Title: thiQ Thiamine import ATP-binding protein ThiQ in Escherichia coli [P31548]

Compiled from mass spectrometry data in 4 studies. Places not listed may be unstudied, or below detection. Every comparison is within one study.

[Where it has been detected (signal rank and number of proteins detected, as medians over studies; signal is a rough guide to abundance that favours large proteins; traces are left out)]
- cultured cells (Escherichia coli with Escherichia virus T7) [no. 1800 of 2700 (1 study)]

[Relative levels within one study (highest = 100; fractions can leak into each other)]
- fractions of cultured cells: membrane vesicles, gradient fraction 4 100, membrane vesicles, gradient fraction 5 81, membrane vesicles, gradient fraction 3 79, membrane vesicles, gradient fraction 6 63, down to membrane vesicles 34

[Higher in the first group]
- aerobic vs anaerobic growth, wild type, in uropathogenic Escherichia coli CFT073 cells grown in MOPS glucose minimal medium: 1.6x (n=3)
- tsp deletion vs wild type, in Escherichia coli K-12 MG1655 cells in late stationary phase LB culture: 1.9x (n=3)